Title: SARS-CoV-2 infection versus mock in human Huh7 hepatoma cells at 24 h

Huh7 hepatoma cells were infected with a Swedish clinical isolate of SARS-CoV-2 or mock-infected, and whole-cell proteomes were compared after 24 hours. Huh7 cells keep many hepatocyte functions, including synthesis of complement and other plasma proteins. Quantification used isobaric TMTpro tags against human and SARS-CoV-2 sequences.

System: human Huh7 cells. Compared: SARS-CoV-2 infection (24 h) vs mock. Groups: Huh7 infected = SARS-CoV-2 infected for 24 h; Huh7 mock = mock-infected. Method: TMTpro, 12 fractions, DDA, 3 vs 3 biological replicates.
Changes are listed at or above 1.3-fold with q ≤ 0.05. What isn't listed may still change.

Of 7595 proteins tested, 9 were higher and none lower in “Huh7 infected” than in “Huh7 mock”.

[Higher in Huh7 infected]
Gene name	Protein name	Organism	Fold	Replicates agreeing
M	Membrane protein	Severe acute respiratory syndrome coronavirus 2	2.9×	3/3
N	Nucleoprotein	Severe acute respiratory syndrome coronavirus 2	2.9×	3/3
7a	ORF7a protein	Severe acute respiratory syndrome coronavirus 2	2.7×	3/3
S	Spike glycoprotein	Severe acute respiratory syndrome coronavirus 2	1.8×	3/3
9b	ORF9b protein	Severe acute respiratory syndrome coronavirus 2	1.8×	3/3
3a	ORF3a protein	Severe acute respiratory syndrome coronavirus 2	1.7×	3/3
C4A	Complement C4-A	Homo sapiens	1.5×	3/3
CFI	Complement factor I	Homo sapiens	1.5×	3/3
CFH	Complement factor H	Homo sapiens	1.4×	3/3

Besides the viral structural and accessory proteins, three host proteins rise: complement C4-A, factor I and factor H. All three are complement components that liver cells produce and that respond to inflammatory signalling. Isobaric tag ratio compression means the fold changes understate the true differences. The three replicates per condition are technical repeats of the LC-MS/MS assay, not independent infections.